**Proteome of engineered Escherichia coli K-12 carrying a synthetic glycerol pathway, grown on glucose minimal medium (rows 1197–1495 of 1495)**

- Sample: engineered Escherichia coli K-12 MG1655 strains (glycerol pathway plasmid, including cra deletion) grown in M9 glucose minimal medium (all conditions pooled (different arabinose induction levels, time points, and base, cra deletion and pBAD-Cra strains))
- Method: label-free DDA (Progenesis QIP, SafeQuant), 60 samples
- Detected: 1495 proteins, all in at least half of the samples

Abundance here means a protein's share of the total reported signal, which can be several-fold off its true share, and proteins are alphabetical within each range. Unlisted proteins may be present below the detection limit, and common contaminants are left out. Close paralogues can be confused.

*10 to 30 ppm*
Putative aga operon transcriptional repressor (agaR); DNA-binding transcriptional regulator BolA (bolA); Sodium-potassium/proton antiporter ChaA (chaA); tRNA U34 carboxymethyltransferase (cmoB); HTH-type transcriptional repressor CsqR (csqR); Carbon storage regulator (csrA); D-cysteine desulfhydrase (dcyD); Cell division protein DedD (dedD); HTH-type transcriptional regulator EbgR (ebgR); Murein hydrolase activator EnvC (envC); Cell division protein FtsQ (ftsQ); Fumarate hydratase class II (fumC); DNA-binding transcriptional regulator NtrC (glnG); L-glyceraldehyde 3-phosphate reductase (gpr); HTH-type transcriptional regulator HdfR (hdfR); Imidazole glycerol phosphate synthase subunit HisH (hisH); 5-hydroxyisourate hydrolase (hiuH); Isoaspartyl peptidase (iaaA); 4-hydroxy-3-methylbut-2-enyl diphosphate reductase (ispH); Ditrans,polycis-undecaprenyl-diphosphate synthase ((2E,6E)-farnesyl-diphosphate specific) (ispU); Lactose operon repressor (lacI); Lipophilic envelope-spanning tunnel protein B (letB).
Lipid A biosynthesis myristoyltransferase (lpxM); Galactose/methyl galactoside import ATP-binding protein MglA (mglA); tRNA dimethylallyltransferase (miaA); Intermembrane phospholipid transport system lipoprotein MlaA (mlaA); Membrane-bound lytic murein transglycosylase C (mltC); Probable S-methylmethionine permease (mmuP); Penicillin-binding protein 1B (mrcB); Peptidoglycan D,D-transpeptidase MrdA (mrdA); Endonuclease 4 (nfo); Spermidine/putrescine transport system permease protein PotB (potB); Phosphoenolpyruvate synthase regulatory protein (ppsR); Quinone oxidoreductase 2 (qorB); ATP-dependent DNA helicase Rep (rep); dTDP-4-dehydrorhamnose 3,5-epimerase (rfbC); Large ribosomal subunit protein bL35 (rpmI); Holliday junction branch migration complex subunit RuvA (ruvA); Serine transporter SdaC (sdaC); Constitutive ornithine decarboxylase (speC); Protease 4 (sppA); Cysteine desulfurase (sufS); Translocation and assembly module subunit TamA (tamA); Sec-independent protein translocase protein TatA (tatA).
tRNA pseudouridine synthase B (truB); Lipopolysaccharide heptosyltransferase 2 (waaF); Tyrosine recombinase XerC (xerC); Inner membrane protein YbhL (ybhL); Uncharacterized acetyltransferase YdcK (ydcK); Bifunctional polyhydroxybutyrate synthase / ABC transporter periplasmic binding protein (ydcS); UPF0229 protein YeaH (yeaH); Isochorismatase family protein YecD (yecD); Glutathione S-transferase YfcF (yfcF); Uncharacterized protein YffS (yffS); Protein YjdM (yjdM).

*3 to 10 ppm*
Bifunctional protein Aas (aas); HTH-type transcriptional regulator AcrR (acrR); Cation/acetate symporter ActP (actP); Adenine permease AdeP (adeP); Alcohol dehydrogenase, propanol-preferring (adhP); Aldehyde dehydrogenase B (aldB); Alanine racemase, biosynthetic (alr); N-acetylmuramoyl-L-alanine amidase AmiD (amiD); D-alanyl-D-alanine-carboxypeptidase/endopeptidase AmpH (ampH); L-arabinose transport system permease protein AraH (araH); Aerobic respiration control sensor protein ArcB (arcB); Aspartate ammonia-lyase (aspA); Bacterioferritin (bfr); 8-amino-7-oxononanoate synthase (bioF); Pyruvate/proton symporter BtsT (btsT); HTH-type transcriptional regulator cbl (cbl); CDP-diacylglycerol pyrophosphatase (cdh); PTS system N,N'-diacetylchitobiose-specific EIIB component (chbB); Sensor histidine kinase CpxA (cpxA); CsgBAC operon transcriptional regulatory protein (csgD); Cold shock-like protein CspD (cspD); Adenylate cyclase (cyaA); Aerobic C4-dicarboxylate transport protein (dctA); Thymidine phosphorylase (deoA); Probable diguanylate cyclase DgcQ (dgcQ); Co-chaperone protein DjlA (djlA); DNA primase (dnaG); Diguanylate cyclase DosC (dosC); Thiol:disulfide interchange protein DsbA (dsbA).
Thiol:disulfide interchange protein DsbC (dsbC); Ecotin (eco); Phosphogluconate dehydratase (edd); Glyoxalase ElbB (elbB); Envelope biogenesis factor ElyC (elyC); 2,3-dihydro-2,3-dihydroxybenzoate dehydrogenase (entA); Exodeoxyribonuclease 10 (exoX); Ferric enterobactin-binding periplasmic protein FepB (fepB); Chaperone protein FimC (fimC); Formate channel FocA (focA); Dihydropteroate synthase (folP); Transcriptional repressor FrmR (frmR); Cell division ATP-binding protein FtsE (ftsE); Glutamate/gamma-aminobutyrate antiporter (gadC); HTH-type transcriptional regulator GalR (galR); Glycine cleavage system transcriptional activator (gcvA); Bifunctional uridylyltransferase/uridylyl-removing enzyme (glnD); Aerobic glycerol-3-phosphate dehydrogenase (glpD); High-affinity gluconate transporter (gntT); Transcription elongation factor GreB (greB); Glutathione import ATP-binding protein GsiA (gsiA); Arabinose 5-phosphate isomerase GutQ (gutQ); Hydroxycarboxylate dehydrogenase A (hcxA); Ferrochelatase (hemH); HTH-type transcriptional regulator HexR (hexR); DNA polymerase III subunit delta (holA); Hexitol phosphatase A (hxpA); Small heat shock protein IbpB (ibpB); Prophage integrase IntA (intA).
4-diphosphocytidyl-2-C-methyl-D-erythritol kinase (ispE); 2-C-methyl-D-erythritol 2,4-cyclodiphosphate synthase (ispF); 2-amino-3-ketobutyrate coenzyme A ligase (kbl); 3-deoxy-D-manno-octulosonate 8-phosphate phosphatase KdsC (kdsC); Lipopolysaccharide assembly protein B (lapB); Murein tetrapeptide carboxypeptidase (ldcA); Phosphatidylglycerol--prolipoprotein diacylglyceryl transferase (lgt); Octanoyltransferase (lipB); Apolipoprotein N-acyltransferase (lnt); Lipid-A-disaccharide synthase (lpxB); Lipid A biosynthesis lauroyltransferase (lpxL); Lipid A 1-diphosphate synthase (lpxT); 3-hydroxy-5-phosphonooxypentane-2,4-dione thiolase (lsrF); Macrodomain Ter protein (matP); Phosphoglycerol transferase I (mdoB); Multidrug resistance protein MdtA (mdtA); Multidrug resistance protein MdtE (mdtE); Multidrug resistance protein MdtK (mdtK); Penicillin-insensitive murein endopeptidase (mepA); HTH-type transcriptional regulator MetR (metR); Mannosyl-D-glycerate transport/metabolism system repressor MngR (mngR); Antitoxin MqsA (mqsA); Phospho-N-acetylmuramoyl-pentapeptide-transferase (mraY); Peptidoglycan glycosyltransferase MrdB (mrdB); Glutamate racemase (murI); DNA mismatch repair protein MutL (mutL); Formamidopyrimidine-DNA glycosylase (mutM); Adenine DNA glycosylase (mutY); Quinolinate synthase (nadA).
Endonuclease 8 (nei); Na(+)/H(+) antiporter NhaB (nhaB); Lipoprotein NlpI (nlpI); Bifunctional NAD(P)H-hydrate repair enzyme Nnr (nnr); Endonuclease III (nth); NAD-capped RNA hydrolase NudC (nudC); ADP-ribose pyrophosphatase (nudF); GDP-mannose pyrophosphatase (nudK); NADH-quinone oxidoreductase subunit H (nuoH); Oligopeptide transport ATP-binding protein OppD (oppD); Trehalose-6-phosphate phosphatase (otsB); Transcriptional repressor PaaX (paaX); PanD regulatory factor (panZ); Gamma-aminobutyraldehyde dehydrogenase (patD); Pyruvate dehydrogenase complex repressor (pdhR); Pyridoxine/pyridoxal/pyridoxamine kinase (pdxK); Pyridoxal kinase PdxY (pdxY); Phosphate regulon transcriptional regulatory protein PhoB (phoB); Signal transduction protein PmrD (pmrD); Intermembrane transport lipoprotein PqiC (pqiC); Psp operon transcriptional activator (pspF); Protease 2 (ptrB); N5-carboxyaminoimidazole ribonucleotide synthase (purK); Bifunctional protein PutA (putA); Gamma-glutamylputrescine synthetase PuuA (puuA); 4-aminobutyrate aminotransferase PuuE (puuE); Protein QmcA (qmcA); Replication-associated recombination protein A (rarA); Ribosome association toxin RatA (ratA).
Probable pyridine nucleotide-disulfide oxidoreductase RclA (rclA); ATP-dependent DNA helicase RecG (recG); mRNA interferase toxin RelE (relE); dTDP-glucose 4,6-dehydratase 2 (rffG); 23S rRNA (uracil(1939)-C(5))-methyltransferase RlmD (rlmD); Ribosomal RNA large subunit methyltransferase G (rlmG); Ribosomal RNA large subunit methyltransferase H (rlmH); Dual-specificity RNA pseudouridine synthase RluF (rluF); HTH-type transcriptional regulator RpiR (rpiR); Ribosomal RNA small subunit methyltransferase D (rsmD); Ribosomal RNA small subunit methyltransferase G (rsmG); Ribosomal RNA small subunit methyltransferase J (rsmJ); Ion-translocating oxidoreductase complex subunit G (rsxG); Succinate semialdehyde dehydrogenase [NAD(P)+] Sad (sad); Nuclease SbcCD subunit C (sbcC); Shikimate transporter (shiA); tRNA threonylcarbamoyladenosine dehydratase (tcdA); L-cystine transport system permease protein TcyL (tcyL); Thymidylate kinase (tmk); HTH-type transcriptional regulator TreR (treR); tRNA (guanosine(18)-2'-O)-methyltransferase (trmH); tRNA threonylcarbamoyladenosine biosynthesis protein TsaE (tsaE); 2-octaprenyl-6-methoxyphenol hydroxylase (ubiH); Ubiquinone biosynthesis accessory factor UbiK (ubiK); Oxidoreductase UcpA (ucpA); Uracil permease (uraA); Universal stress protein F (uspF); Mannonate dehydratase (uxuA); Lipopolysaccharide heptosyltransferase 1 (waaC).
Putative lipopolysaccharide heptosyltransferase 4 (waaU); Lipopolysaccharide core heptose(II) kinase WaaY (waaY); Rhamnosyltransferase WbbL (wbbL); Undecaprenyl-phosphate alpha-N-acetylglucosaminyl 1-phosphate transferase (wecA); UDP-N-acetyl-D-mannosaminuronic acid transferase (wecG); HTH-type transcriptional regulator XynR (xynR); Uncharacterized protein YaiA (yaiA); Esterase YbfF (ybfF); Uncharacterized protein YbiU (ybiU); Acylphosphatase (yccX); Probable phosphatase YcdX (ycdX); Uncharacterized protein YcgB (ycgB); UPF0259 membrane protein YciC (yciC); Protein YciF (yciF); Probable pyruvate-flavodoxin oxidoreductase (ydbK); Protein YdcF (ydcF); Uncharacterized protein YdhS (ydhS); Probable transporter YedE (yedE); Uncharacterized protein YehS (yehS); Uncharacterized HTH-type transcriptional regulator YeiE (yeiE); Zinc chaperone YeiR (yeiR); Protein YffB (yffB); Uncharacterized oxidoreductase YgjR (ygjR); Luciferase-like monooxygenase (yhbW); dTTP/UTP pyrophosphatase (yhdE); AsmA family protein YhjG (yhjG); AsmA family protein YicH (yicH); Pyridoxal phosphate phosphatase YigL (yigL); Protein YiiM (yiiM).
Uncharacterized protein YiiQ (yiiQ); UPF0337 protein YjbJ (yjbJ); Inosine/xanthosine triphosphatase (yjjX); Probable ketoamine kinase YniA (yniA); Uncharacterized protein YobH (yobH); ABC transporter ATP-binding/permease protein YojI (yojI); Transcriptional regulatory protein YpdB (ypdB); Inner membrane protein YqjA (yqjA); Glutathionyl-hydroquinone reductase YqjG (yqjG); UPF0718 protein YraQ (yraQ); Putative membrane protein IgaA homolog (yrfF); Zinc import ATP-binding protein ZnuC (znuC); Zinc uptake regulation protein (zur).

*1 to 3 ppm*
Cytoplasmic alpha-amylase (amyA); Anhydro-N-acetylmuramic acid kinase (anmK); Bifunctional ligase/repressor BirA (birA); Outer membrane lipoprotein Blc (blc); Quinone reductase (chrR); Cardiolipin synthase B (clsB); Curli production assembly/transport component CsgG (csgG); Diguanylate cyclase DgcM (dgcM); Ethanolamine ammonia-lyase small subunit (eutC); 3-ketoacyl-CoA thiolase FadA (fadA); Long-chain-fatty-acid--CoA ligase (fadD); Formate dehydrogenase-O iron-sulfur subunit (fdoH); Ferric enterobactin transport ATP-binding protein FepC (fepC); Iron(III) enterobactin esterase (fes); Hydroxamate siderophore receptor FhuE (fhuE).
Type 1 fimbriae regulatory protein FimB (fimB); Probable peptidoglycan glycosyltransferase FtsW (ftsW); Glycolate oxidase subunit GlcE (glcE); Glutamate/aspartate import ATP-binding protein GltL (gltL); Acetolactate synthase isozyme 2 large subunit (ilvG); Octaprenyl diphosphate synthase (ispB); Inhibitor of vertebrate lysozyme (ivy); L-2-hydroxyglutarate dehydrogenase (lhgD); DNA-binding transcriptional activator MhpR (mhpR); DNA-binding transcriptional repressor Mlc (mlc); tRNA 5-methylaminomethyl-2-thiouridine biosynthesis bifunctional protein MnmC (mnmC); Mlc titration factor A (mtfA); Endonuclease V (nfi); Ribonucleoside-diphosphate reductase 2 subunit beta (nrdF); Oligoribonuclease (orn).
Probable cyclic di-GMP phosphodiesterase PdeK (pdeK); Pyridoxine 4-dehydrogenase (pdxI); 1-acyl-sn-glycerol-3-phosphate acyltransferase (plsC); Pyrroloquinoline quinone transporter (pqqU); Ribosome-associated ATPase (rbbA); Recombination protein RecR (recR); Regulator of RpoS (rssB); Ion-translocating oxidoreductase complex subunit C (rsxC); DNA topoisomerase 3 (topB); Probable protein kinase UbiB (ubiB); D-mannonate oxidoreductase (uxuB); TDP-N-acetylfucosamine:lipid II N-acetylfucosaminyltransferase (wecF); UPF0178 protein YaiI (yaiI); Uncharacterized protein YbjD (ybjD); L-Ala-D/L-Glu epimerase (ycjG).
Uncharacterized sulfatase YdeN (ydeN); Uncharacterized protein YejA (yejA); Disulfide-bond oxidoreductase YfcG (yfcG); Uncharacterized protein YibQ (yibQ); Uncharacterized oxidoreductase YohF (yohF); Putative NAD(P)-binding protein YraR (yraR).

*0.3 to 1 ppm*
2Fe-2S ferredoxin (fdx); Probable fructoselysine utilization operon transcriptional repressor (frlR); Anaerobic ribonucleoside-triphosphate reductase (nrdD); Uncharacterized ABC transporter ATP-binding protein YdcT (ydcT); Uncharacterized protein YmdF (ymdF).

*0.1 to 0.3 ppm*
Ribonucleoside-diphosphate reductase 2 subunit alpha (nrdE).